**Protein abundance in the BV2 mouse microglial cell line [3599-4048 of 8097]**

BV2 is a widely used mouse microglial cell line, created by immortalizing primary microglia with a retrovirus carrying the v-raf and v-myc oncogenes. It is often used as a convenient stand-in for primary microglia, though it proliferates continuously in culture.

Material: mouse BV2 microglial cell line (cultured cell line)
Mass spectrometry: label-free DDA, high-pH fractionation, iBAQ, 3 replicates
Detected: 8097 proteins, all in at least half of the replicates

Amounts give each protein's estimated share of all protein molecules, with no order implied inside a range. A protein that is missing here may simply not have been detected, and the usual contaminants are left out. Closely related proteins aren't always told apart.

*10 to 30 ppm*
Aagab
Aar2
Abhd16a
Acaca
Acbd5
Acbd6
Acot2
Adam10
Adam17
Adnp
Agpat1
Agpat3
Akt1s1
Alas1
Alg1
Alg11
Alg8
Alkbh5
Anapc1
Anapc5
Ankhd1
Aqr
Arhgap12
Arhgef6
Arid1a
Armc1
Armc8
Arpin
Asf1b
Atg2b
Atg4b
Atp1a3
Atp8b4
Atpaf1
Atxn2
Aven
Bacc1
Baz1a
Bbc3
Bckdk
Bcl7b
Bcs1l
Bdh2
Becn1
Bola3
Bpnt2
Brd4
C9orf72
Cacul1
Calcoco1
Camk1d
Camk2g
Card11
Cbl
Ccdc134
Ccnk
Cd2bp2
Cd47
Cd48
Cdca8
Cdk13
Cebpzos
Cep55
Cggbp1
Chaf1a
Chaf1b
Chchd1
Chmp7
Ciao3
Cks1b
Cln8
Cmtm6
Cnot3
Cog1
Cog3
Coq3
Coq4
Cox20
Cox7c
Cpox
Cpsf1
Ctdp1
Ctr9
Ctu2
D17h6s53e
Dars2
Dcp1a
Ddhd2
Ddx51
Ddx54
Dennd4b
Deptor
Dgat1
Dhrs13
Dhx16
Dhx30
Dhx38
Dis3l2
Dmxl1
Dnaaf5
Dock8
Dok1
Dpcd
Dusp12
Echdc2
Ecm1
Edc3
Ei24
Eif4ebp1
Epb41
Ercc3
Eri3
Erlin1
Evi2b
Fam210b
Fam32a
Fam91a1
Fastkd5
Fbxo3
Fech
Fgd2
Fig4
Fkbp9
Flcn
Flot2
Flvcr1
Fmnl2
Foxk1
Frmd8
FRRS1
Fsaf1
Fuca2
Fyttd1
Galc
Galnt2
Gas7
Gbf1
Gdap1l1
Gdap2
Gdf15
Gemin6
Gga3
Gins1
Gins4
Git1
Gkap1
Gnao1
Gne
Gnl2
Gnptg
Golga3
Gorasp1
Gpn1
Grpel2
Gtf2h3
Gtf2h4
Gtf3c4
Guf1
Gys1
Hars2
Haus5
Hdac6
Higd2a
Homer3
Hook3
Hs2st1
Hscb
Hspbap1
Iba57
Ifrd2
Igsf8
Impact
Irf2bpl
Irf3
Irgq
Isca1
Isca2
Isg15
Itga4
Itgb5
Itsn1
Itsn2
Kdsr
Kiaa2013
Kifbp
Kras
Kri1
Lamtor1
Lclat1
Lgalsl
Limd1
Lmbrd2
Lpcat1
Lpcat3
Lrrc1
Ltn1
Lyrm7
Mad1l1
Maip1
Man1a1
Man2c1
Manba
Map2k3
Map2k6
Map7d1
Mars2
Mbnl1
Mcat
Mcfd2
Mcoln3
Med20
Med27
Med9
Metap1d
Mfsd5
Mgat2
Micall2
Mipep
Mpp2
Mre11
Mrfap1
Mrm3
Mrpl42
Mrpl48
Mrpl52
Mrps18c
Msi2
Mtif2
Mtm1
Mtss1
Myd88
Myo18a
Myo9b
Naa35
Nab2
Nat9
Nckap5l
Ndufaf6
Nek5
Nelfb
Nelfcd
Nfia
Nfkb1
Nhsl3
Nr2c2ap
Nudcd3
Nudt8
Nvl
Ogfod1
Otulinl
Oxsm
Pacs1
Pafah2
Paip1
Parn
Parp9
Pars2
Pclaf
Pdcd2
Pdlim4
Pdp2
Pdpk1
Pex10
Pggt1b
Pgs1
Phf6
Pi4ka
Pik3ca
Pik3r1
Pikfyve
Pinx1
Pip4k2b
Pip4p1
Pla2g12a
Plcb3
Pmm1
Pnpla7
Poglut3
Pola1
Pola2
Polr1b
Polr1f
Polr1h
Polr2i
Ppil4
Ppp1r12a
Ppp2r5c
Ppp2r5e
Ppp4r1
Prcp
Prex1
Prkab1
Prkar2b
Prp4k
Psrc1
Pstpip1
Ptpn18
Ptpre
Pum1
Pyroxd2
Uncharacterized protein CXorf38 homolog (Q8C5K5)
Protein C19orf12 homolog (Q8WUR0)
Rab11fip1
Rab3ip
Rabgef1
Rad1
Rad23a
Rala
Raph1
Rasa3
Rbbp5
Rbm10
Rbm4
Rbm7
Rce1
Rcsd1
Rel
Rftn1
Rhob
Rhot2
Ric8a
Rimoc1
Riok1
Rnf213
Rnf25
Rnf5
RO60
Rprd1a
Rprd2
Rras
Rsrc2
Rtf2
Rtn4ip1
Saal1
Sap30bp
Sars2
Sccpdh
Scfd2
Scnm1
Sdad1
Sdf2
Sec14l2
Sec16a
Sgpp1
Sike1
Sin3a
Slain2
Slc12a9
Slc30a1
Slc30a5
Slc33a1
Slc38a7
Slc4a1ap
Slc6a6
Smad3
Snx18
Snx24
Snx7
Sp3
Speg
Spg7
Srfbp1
Srrm1
Ssh3
Stag2
Stam
Strip1
Stx16
Stx18
Sumf1
Sun2
Supt6h
Syf2
Taf9
Taok3
Tbc1d22a
Tbc1d23
Tbcc
Tfip11
Themis2
Thtpa
Tifa
Timm17b
Timm8b
Tm9sf1
Tmem104
Tmem106a
Tmem135
Tmem164
Tmem177
Tmem209
Tmem38b
Tmem40
Tmem41a
Tmem87a
Tmppe
Tor1a
Tor2a
Tor3a
Tor4a
Tox4
Tpk1
Tprkb
Trappc11
Trappc2
Trappc8
Trip4
Trmt11
Trmu
Tsc22d4
Tspan31
Ttc33
Ttf2
Tubgcp2
Ubash3b
Ube2d1
Ube2j1
Ube2o
Ube2r2
Ublcp1
Ugdh
Uhrf1
Upf3b
Uros
Use1
Usp48
Utp23
Utp25
Wapl
Wdfy4
Wdhd1
Wdr45
Wdr45b
Wdr48
Wdr73
Wdr89
Wipf1
Xab2
Xpnpep3
Xrcc1
Ydjc
Yipf6
Yrdc
Ythdc1
Zcchc10
Zfand5
Zfyve19
Zmat2
Znf512
Znf638